Title: ALDH2 (Aldehyde dehydrogenase, mitochondrial), Homo sapiens [P05091] (entries 1 to 294 of 1176)

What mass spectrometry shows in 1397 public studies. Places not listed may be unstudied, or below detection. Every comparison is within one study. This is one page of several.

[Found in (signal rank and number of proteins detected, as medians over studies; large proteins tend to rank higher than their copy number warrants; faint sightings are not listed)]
  hepatocytes; no. 8 of 3500 (7 studies, 5 to 18)
  hepatocyte spheroids; no. 10 of 3200 (3 studies, 8 to 14)
  liver; no. 14 of 4700 (21 studies, middle half 11 to 18)
  kidney tubulointerstitium; no. 21 of 6800 (1 study)
  primary hepatocytes; no. 21 of 4900 (3 studies, 15 to 26)
  Purkinje cells; no. 23 of 3400 (1 study)
  kidney tubules; no. 31 of 5000 (1 study)
  temporal artery; no. 30 of 4200 (1 study)
  transplanted colon organoids; no. 38 of 4700 (1 study)
  pheochromocytoma cells; no. 38 of 3600 (1 study)
  occipital artery; no. 42 of 4200 (1 study)
  induced hepatocytes; no. 55 of 5900 (1 study)
  skin tumor; no. 43 of 3500 (2 studies, 28 to 58)
  pancreatic β-like cell spheroids; no. 36 of 2400 (1 study)
  colon goblet cells; no. 63 of 6800 (1 study)
  liver spheroids; no. 52 of 3700 (2 studies, 12 to 92)
  kidney; no. 45 of 2700 (10 studies, middle half 36 to 61)
  jejunal enterocytes; no. 68 of 6200 (1 study)
  honeycomb cyst airway; no. 52 of 3500 (1 study)
  SW1463 cells; no. 88 of 8600 (1 study)
  kidney cortex; no. 67 of 4600 (2 studies, 36 to 98)
  jejunal enteroids; no. 84 of 6700 (1 study)
  epithelium overlying fibroblastic foci; no. 53 of 2500 (1 study)
  HepaRG cells; no. 52 of 2200 (3 studies, 17 to 58)
  thoracic aorta; no. 94 of 6800 (1 study)
  jejunal mucosa; no. 94 of 6400 (1 study)
  enteroids; no. 95 of 6300 (1 study)
  subcutaneous adipose tissue; no. 74 of 3100 (4 studies, 13 to 89)
  BT-474 cells; no. 100 of 5800 (4 studies, 22 to 390)
  visceral adipose tissue; no. 66 of 2300 (3 studies, 14 to 100)
  tubulointerstitium; no. 50 of 1300 (1 study)
  LS1034 cells; no. 120 of 7900 (1 study)
  left atrium; no. 110 of 5300 (1 study)
  adrenal gland; no. 120 of 6300 (3 studies, 60 to 200)
  bile; no. 69 of 2000 (2 studies, 51 to 87)
  hepatic progenitor cells; no. 90 of 3400 (1 study)
  AsPC-1 cells; no. 100 of 4000 (3 studies, 84 to 100)
  hepatocyte-like cells; no. 93 of 3300 (1 study)
  patient-derived tumoroids; no. 140 of 6600 (1 study)
  medulla oblongata; no. 93 of 2900 (1 study)
  MAST109 cells; no. 160 of 8700 (1 study)
  HPAF-II cells; no. 91 of 2700 (3 studies, 72 to 230)
  adipocytes; no. 110 of 3700 (2 studies, 28 to 190)
  colorectal adenoma; no. 130 of 5200 (2 studies, 120 to 140)
  right atrium; no. 130 of 5200 (2 studies, 75 to 180)
  adrenal medulla; no. 89 of 2400 (1 study)
  HepAD38 cells; no. 120 of 4400 (1 study)
  intestinal epithelial cell monolayers; no. 140 of 5500 (1 study)
  NUGC cells; no. 89 of 2200 (1 study)
  meningioma; no. 62 of 1100 (3 studies, 47 to 63)
  liver microtissues; no. 69 of 1300 (1 study)
  Huh7 cells (Homo sapiens with MERS coronavirus); no. 160 of 6900 (1 study)
  ileal surface epithelium; no. 62 of 1100 (1 study)
  NCI-H292 cells; no. 87 of 2000 (1 study)
  small airway; no. 100 of 2600 (1 study)
  colorectal cancer organoids; no. 140 of 4600 (4 studies, 61 to 350)
  frontal cortex; no. 120 of 3500 (6 studies, 83 to 190)
  colon organoids; no. 120 of 3300 (3 studies, 95 to 690)
  bronchoalveolar lavage fluid; no. 89 of 1800 (3 studies, 79 to 200)
  mature monocyte-derived dendritic cells; no. 130 of 3800 (1 study)
  left ventricle; no. 150 of 5000 (5 studies, 100 to 240)
  monocytes (Homo sapiens with Zika virus); no. 120 of 2800 (1 study)
  Mast97 cells; no. 200 of 8700 (1 study)
  substantia nigra; no. 120 of 3200 (4 studies, 67 to 210)
  olfactory bulb; no. 120 of 3000 (2 studies, 97 to 150)
  monocyte-derived mature dendritic cells; no. 140 of 3900 (1 study)
  KCNR cells; no. 210 of 8700 (1 study)
  brain; no. 150 of 4300 (6 studies, 66 to 220)
  colon mucosa; no. 140 of 3700 (4 studies, 72 to 230)
  iPSC-derived microglia; no. 160 of 4800 (4 studies, 51 to 1400)
  metastatic pancreatic ductal adenocarcinoma tumor; no. 190 of 7000 (1 study)
  LS180 cells; no. 240 of 11000 (1 study)
  pancreatic ductal adenocarcinoma xenograft (Homo sapiens with Mus musculus); no. 130 of 2800 (1 study)
  OE19 cells; no. 140 of 3200 (1 study)
  KM12L4a cells; no. 180 of 5600 (1 study)
  HepG2 cells; no. 190 of 6200 (19 studies, middle half 130 to 270)
  dorsolateral prefrontal cortex; no. 130 of 2800 (1 study)
  H1944 cells; no. 130 of 2700 (1 study)
  heart left ventricle; no. 140 of 3100 (5 studies, 94 to 210)
  iris; no. 130 of 2800 (1 study)
  dentate gyrus; no. 170 of 4900 (1 study)
  myocardium; no. 130 of 2800 (1 study)
  C3A cells; no. 150 of 3400 (1 study)
  monocyte-derived mature dendritic cells (Homo sapiens with Human alphaherpesvirus 2); no. 160 of 3900 (1 study)
  entorhinal cortex; no. 180 of 4800 (1 study)
  mature monocyte-derived dendritic cells (Homo sapiens with human herpesvirus 2); no. 160 of 3800 (1 study)
  retinal pigment epithelium; no. 220 of 7100 (1 study)
  brainstem; no. 160 of 4000 (1 study)
  terminal ileum; no. 100 of 1500 (1 study)
  ileum; no. 160 of 3500 (1 study)
  left ventricle myocardium; no. 140 of 2700 (3 studies, 120 to 140)
  perirhinal cortex; no. 180 of 4900 (1 study)
  right ventricle myocardium; no. 140 of 2600 (1 study)
  synovial membrane; no. 220 of 7000 (1 study)
  colorectal tumor; no. 170 of 4000 (5 studies, 100 to 420)
  premotor cortex; no. 170 of 3700 (1 study)
  alveoli; no. 100 of 1400 (1 study)
  BE(2)-C cells; no. 200 of 5400 (2 studies, 84 to 330)
  cerebral cortex; no. 210 of 5500 (5 studies, 130 to 260)
  hippocampus; no. 180 of 4100 (4 studies, 130 to 390)
  hippocampal graft (Homo sapiens with Mus musculus); no. 250 of 7600 (1 study)
  testis; no. 180 of 3900 (2 studies, 83 to 270)
  monocyte-derived mature dendritic cells (Homo sapiens with Human alphaherpesvirus 1); no. 180 of 3900 (1 study)
  intestinal organoid monolayers (Homo sapiens with microbial community); no. 230 of 6300 (1 study)
  pancreatic tumor epithelium; no. 160 of 3200 (1 study)
  colon; no. 190 of 4300 (9 studies, middle half 140 to 280)
  left atrial appendage; no. 140 of 2200 (1 study)
  brown adipocytes; no. 160 of 3100 (1 study)
  right atrial appendage; no. 180 of 3900 (1 study)
  GP2d cells; no. 230 of 6200 (1 study)
  KM12SM cells; no. 240 of 6700 (1 study)
  lung; no. 170 of 3100 (11 studies, middle half 140 to 240)
  bile duct; no. 160 of 2800 (2 studies, 110 to 210)
  temporal lobe; no. 190 of 3800 (1 study)
  peritoneum; no. 55 of 320 (1 study)
  Huh1 cells; no. 240 of 5900 (2 studies, 170 to 300)
  small intestine epithelium; no. 92 of 890 (1 study)
  cerebellar cortex; no. 120 of 1500 (1 study)
  prefrontal cortex; no. 130 of 1600 (3 studies, 94 to 190)
  parietal cortex; no. 190 of 3700 (1 study)
  Huh7 cells (Homo sapiens with SARS coronavirus); no. 260 of 6500 (1 study)
  Huh7 cells; no. 260 of 6900 (13 studies, middle half 220 to 790)
  middle temporal gyrus; no. 180 of 3200 (1 study)
  lung alveoli; no. 130 of 1700 (1 study)
  CA1 region of hippocampus; no. 240 of 5300 (1 study)
  mature monocyte-derived dendritic cells (Homo sapiens with human herpesvirus 1); no. 200 of 3800 (1 study)
  interventricular septum; no. 240 of 5400 (1 study)
  proximal colon; no. 130 of 1600 (1 study)
  intervertebral disc (Homo sapiens with Mycobacterium tuberculosis); no. 120 of 1400 (1 study)
  macrophages; no. 200 of 3600 (2 studies, 150 to 250)
  breast cell lines; no. 160 of 2300 (1 study)
  cultured adipocytes; no. 260 of 6000 (1 study)
  iPSC-derived dopaminergic neurons; no. 320 of 8800 (1 study)
  HCCLM3 cells; no. 260 of 5800 (1 study)
  lung tumor; no. 240 of 4700 (5 studies, 100 to 400)
  occipital cortex; no. 210 of 3800 (1 study)
  tumor; no. 280 of 6200 (1 study)
  choroid plexus organoids; no. 280 of 6300 (1 study)
  epidermis; no. 150 of 1900 (5 studies, 94 to 960)
  pancreatic tumor; no. 250 of 5100 (4 studies, 240 to 380)
  cerebellum; no. 220 of 3700 (5 studies, 96 to 220)
  SW48 cells; no. 200 of 3400 (1 study)
  sensorimotor cortex; no. 200 of 3200 (1 study)
  carotid atherosclerotic plaque; no. 200 of 3000 (2 studies, 130 to 260)
  duodenum; no. 130 of 1300 (2 studies, 90 to 170)
  ovarian carcinoma; no. 240 of 4400 (1 study)
  breast; no. 180 of 2300 (6 studies, 58 to 590)
  temporal cortex; no. 260 of 4800 (2 studies, 220 to 300)
  cancer-associated fibroblasts; no. 310 of 6700 (2 studies, 77 to 540)
  medulloblastoma tumor; no. 340 of 8300 (1 study)
  craniopharyngioma; no. 230 of 3600 (1 study)
  meninges; no. 200 of 2800 (2 studies, 130 to 270)
  distal colon; no. 150 of 1600 (1 study)
  heart; no. 180 of 2400 (6 studies, 87 to 290)
  KM12C cells; no. 310 of 6800 (1 study)
  internal thoracic artery endothelial cells; no. 210 of 3000 (1 study)
  myospheres; no. 190 of 2500 (1 study)
  HEK293T cells (Homo sapiens with Severe acute respiratory syndrome coronavirus 2); no. 280 of 5200 (1 study)
  NCM460 cells; no. 140 of 1300 (1 study)
  endometrium; no. 250 of 4000 (1 study)
  valve interstitial cells; no. 340 of 7600 (1 study)
  amygdala; no. 160 of 1700 (1 study)
  monocytes; no. 210 of 2900 (4 studies, 85 to 310)
  iPSC-derived cardiac cells; no. 340 of 6800 (1 study)
  HD-MB03 cells; no. 270 of 4300 (2 studies, 240 to 290)
  stem cell-derived islets; no. 280 of 4700 (1 study)
  BeWo b30 cells; no. 260 of 4000 (1 study)
  KYSE-270 cells; no. 380 of 8300 (1 study)
  mitral valve; no. 180 of 1900 (2 studies, 120 to 240)
  naive pluripotent stem cells; no. 270 of 4300 (1 study)
  exocrine pancreas; no. 320 of 5800 (2 studies, 310 to 330)
  Calu-3 cells; no. 360 of 7400 (2 studies, 330 to 400)
  differentiated neurons; no. 240 of 3200 (1 study)
  ovarian tumor; no. 360 of 7300 (3 studies, 320 to 380)
  cortical organoids; no. 290 of 4800 (5 studies, 210 to 640)
  vertebra; no. 320 of 5700 (1 study)
  mobilized peripheral blood CD34+ cells; no. 390 of 8300 (1 study)
  pancreatic cancer cell lines; no. 260 of 3500 (1 study)
  SK-BR-3 cells; no. 330 of 5600 (3 studies, 110 to 940)
  A549 cells (Homo sapiens with Influenza A virus); no. 370 of 7100 (4 studies, 210 to 710)
  iPSC-derived neural cells; no. 400 of 8300 (1 study)
  seminal vesicle; no. 190 of 1800 (1 study)
  infrarenal aorta; no. 210 of 2300 (1 study)
  lung adenocarcinoma cells; no. 330 of 5600 (3 studies, 120 to 2600)
  cholangiocytes; no. 380 of 7500 (1 study)
  hair shaft; no. 94 of 440 (3 studies, 45 to 120)
  QH cells; no. 270 of 3500 (1 study)
  skin; no. 250 of 2900 (13 studies, middle half 160 to 390)
  prostate; no. 230 of 2500 (4 studies, 62 to 330)
  Caco-2 cells (Homo sapiens with Severe acute respiratory syndrome coronavirus 2); no. 330 of 5100 (4 studies, 240 to 710)
  anus; no. 230 of 2600 (1 study)
  medulloblastoma; no. 400 of 7700 (2 studies, 330 to 480)
  H441 cells; no. 400 of 7600 (3 studies, 260 to 680)
  differentiated neural progenitor cells; no. 360 of 5900 (1 study)
  colon submucosa/wall; no. 260 of 3000 (1 study)
  NUGC-4 cells; no. 230 of 2300 (1 study)
  iPSC-derived astrocytes (Homo sapiens with JC polyomavirus); no. 410 of 7600 (1 study)
  tonsil; no. 290 of 3600 (2 studies, 260 to 310)
  paraganglioma; no. 290 of 3500 (1 study)
  melanoma; no. 390 of 6100 (2 studies, 290 to 480)
  rectal cancer; no. 320 of 4000 (1 study)
  white matter; no. 220 of 2000 (6 studies, 100 to 420)
  hepatic stellate cells; no. 400 of 6400 (1 study)
  endothelial colony forming cells; no. 460 of 8300 (1 study)
  skull; no. 330 of 4200 (2 studies, 310 to 340)
  cerebral organoids; no. 380 of 5700 (8 studies, middle half 310 to 600)
  ovary; no. 310 of 3600 (2 studies, 300 to 310)
  esophagus; no. 270 of 2800 (6 studies, 190 to 650)
  gastric cancer cell lines; no. 440 of 7500 (1 study)
  high-grade glioma; no. 300 of 3500 (2 studies, 220 to 380)
  OVSAHO cells; no. 360 of 5000 (1 study)
  mammary gland; no. 160 of 950 (1 study)
  astrocytes (Homo sapiens with Human immunodeficiency virus 1 with Severe acute respiratory syndrome coronavirus 2); no. 390 of 5600 (1 study)
  A549-hACE2 cells; no. 430 of 6700 (1 study)
  pancreas; no. 310 of 3600 (6 studies, 57 to 1200)
  induced neurons; no. 400 of 5900 (5 studies, 340 to 960)
  urothelial tumor cells; no. 320 of 3700 (1 study)
  air-liquid interface bronchial epithelial cultures (Homo sapiens with Rhinovirus C); no. 230 of 1900 (1 study)
  Hep3B2.1-7 cells; no. 430 of 6600 (1 study)
  AGS cells; no. 380 of 5300 (3 studies, 320 to 760)
  diffuse intrinsic pontine glioma cells; no. 270 of 2600 (1 study)
  THP-1 macrophages (Homo sapiens with Vaccinia virus); no. 450 of 7200 (1 study)
  hESC-derived organoids; no. 460 of 7200 (1 study)
  Calu-3 cells (Homo sapiens with Severe acute respiratory syndrome coronavirus 2); no. 460 of 7400 (4 studies, 420 to 630)
  ascending colon; no. 260 of 2300 (1 study)
  SW620 cells; no. 390 of 5000 (6 studies, 260 to 820)
  UMRC-2 cells; no. 270 of 2400 (1 study)
  intermediate monocytes; no. 350 of 4100 (1 study)
  alveolar type 2 epithelial cells; no. 280 of 2600 (1 study)
  iPSC-derived podocytes; no. 320 of 3400 (1 study)
  CD34+ hematopoietic stem/progenitor cells; no. 460 of 7000 (1 study)
  gingiva; no. 210 of 1400 (1 study)
  iPSC-derived endothelial cells; no. 460 of 6700 (1 study)
  LS174T cells; no. 390 of 4700 (2 studies, 300 to 470)
  soleus muscle; no. 380 of 4700 (2 studies, 310 to 460)
  glomerulus; no. 230 of 1600 (6 studies, 170 to 350)
  circulating osteoprogenitor cells; no. 300 of 2900 (1 study)
  Huh7 cells (Homo sapiens with Severe acute respiratory syndrome coronavirus 2); no. 430 of 5900 (2 studies, 260 to 610)
  exocrine pancreas parenchyma; no. 280 of 2500 (1 study)
  monocyte-derived macrophages; no. 330 of 3400 (11 studies, middle half 240 to 480)
  motor cortex; no. 310 of 3000 (1 study)
  1411H cells; no. 260 of 2100 (1 study)
  cardiac microtissue; no. 330 of 3300 (1 study)
  glioblastoma tumor; no. 320 of 3100 (1 study)
  liver endothelial cells; no. 540 of 8400 (1 study)
  urothelial tumoroids; no. 360 of 3800 (1 study)
  brain microvascular endothelial cells; no. 410 of 4900 (5 studies, 320 to 730)
  iPSC-derived retinal pigment epithelium; no. 520 of 7600 (1 study)
  lung endothelial cells; no. 550 of 8500 (1 study)
  retina; no. 380 of 4100 (2 studies, 270 to 500)
  pelvis; no. 440 of 5400 (1 study)
  cytotrophoblast progenitor cells; no. 330 of 2900 (1 study)
  dermis; no. 290 of 2300 (3 studies, 170 to 360)
  glioblastoma; no. 320 of 2700 (6 studies, 240 to 1000)
  HEL cells; no. 460 of 5500 (1 study)
  astrocytes (Homo sapiens with Severe acute respiratory syndrome coronavirus 2); no. 460 of 5600 (1 study)
  carotid artery; no. 290 of 2200 (1 study)
  RMG-1 cells; no. 310 of 2500 (1 study)
  A549 cells; no. 480 of 6100 (32 studies, middle half 210 to 590)
  aortic valve; no. 380 of 3800 (1 study)
  pancreatic neuroendocrine neoplasm; no. 520 of 7000 (1 study)
  HEK293 Flp-In cells; no. 570 of 8400 (1 study)
  KM12 cells; no. 460 of 5500 (2 studies, 420 to 500)
  liver sinusoidal endothelial cells; no. 520 of 6800 (1 study)
  aortic endothelial cells; no. 490 of 6100 (2 studies, 340 to 640)
  pancreatic islets; no. 430 of 4700 (3 studies, 350 to 830)
  neural stem cell spheroids; no. 320 of 2600 (1 study)
  skin organoid epidermis; no. 530 of 7100 (1 study)
  VL-17A cells; no. 490 of 6100 (1 study)
  SK-N-BE(2)-C cells; no. 440 of 4700 (1 study)
  iPSC-derived cardiomyocytes; no. 440 of 4600 (8 studies, middle half 360 to 640)
  lentoid bodies; no. 600 of 8700 (1 study)
  endothelial cells; no. 330 of 2700 (2 studies, 250 to 420)
  coronary artery endothelial cells; no. 400 of 3900 (4 studies, 360 to 470)
  A549-hACE2 cells (Homo sapiens with Severe acute respiratory syndrome coronavirus 2); no. 530 of 6700 (1 study)
  iPSC-derived midbrain dopaminergic neurons; no. 530 of 6800 (2 studies, 260 to 810)
  lung airway cells; no. 250 of 1500 (1 study)
  low-density neutrophils; no. 370 of 3200 (1 study)
  TT cells; no. 600 of 8100 (1 study)
  SK-N-SH cells; no. 380 of 3300 (1 study)
  RKO cells; no. 500 of 5600 (8 studies, middle half 460 to 630)
  LGG275 astrocytoma cells; no. 490 of 5300 (1 study)
  Burkitt lymphoma tumor; no. 470 of 4900 (1 study)
  fibroblastic foci; no. 300 of 2000 (2 studies, 170 to 440)
  epidermal keratinocytes; no. 400 of 3400 (2 studies, 90 to 710)
  skull bone marrow; no. 450 of 4300 (1 study)
  double-positive cells; no. 520 of 5800 (1 study)
  iPSC-derived astrocytes; no. 570 of 6800 (4 studies, 150 to 980)
  anterior lens capsule; no. 510 of 5500 (1 study)
  neural stem cells; no. 640 of 8400 (2 studies, 170 to 1100)
  thyroid; no. 310 of 1900 (3 studies, 140 to 390)
  KURAMOCHI cells; no. 500 of 5100 (1 study)
  A549 cells (Homo sapiens with Simian adenovirus Y25 with Severe acute respiratory syndrome coronavirus 2); no. 560 of 6400 (1 study)
  teratoma; no. 410 of 3400 (1 study)